## Uncharacterized protein (NVIE_023340) in Nitrososphaera viennensis

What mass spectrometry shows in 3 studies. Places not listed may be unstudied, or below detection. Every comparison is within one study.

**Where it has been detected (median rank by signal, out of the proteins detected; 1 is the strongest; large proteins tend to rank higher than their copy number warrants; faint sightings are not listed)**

cultured cells [rank 560 of 1100 (2 studies, 470 to 650)]

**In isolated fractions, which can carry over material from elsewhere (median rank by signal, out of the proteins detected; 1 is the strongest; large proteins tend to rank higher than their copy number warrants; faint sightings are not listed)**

cultured cells, membranes [rank 140 of 530 (1 study)]

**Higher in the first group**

0.1 mM vs 2 mM inorganic carbon, with catalase [Nitrososphaera viennensis strain EN76 cultures]: 1.7-fold (n=9)
0 mM vs 0.25 mM inorganic carbon, with pyruvate [Nitrososphaera viennensis strain EN76 cultures]: 2.2-fold (n=5)